== Bos taurus FAM129B HGNC Symbol ==

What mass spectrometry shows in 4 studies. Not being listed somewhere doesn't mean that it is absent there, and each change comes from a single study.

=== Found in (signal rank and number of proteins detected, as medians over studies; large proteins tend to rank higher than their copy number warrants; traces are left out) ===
  MDBK cells [no. 700 of 3100 (1 study)]
  MDBK cells (Bos taurus with Caprine alphaherpesvirus 1) [no. 710 of 3100 (1 study)]
  testis [no. 1400 of 4400 (1 study)]
  anterior pituitary [no. 1600 of 3800 (1 study)]
  peripheral blood lymphocytes [no. 1300 of 1900 (1 study)]

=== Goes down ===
  pokeweed mitogen (48 h) vs unstimulated, in BNP immune deviant cows [peripheral blood lymphocytes of cows whose calves had bovine neonatal pancytopenia (immune deviant phenotype)]: 7.2× (n=2)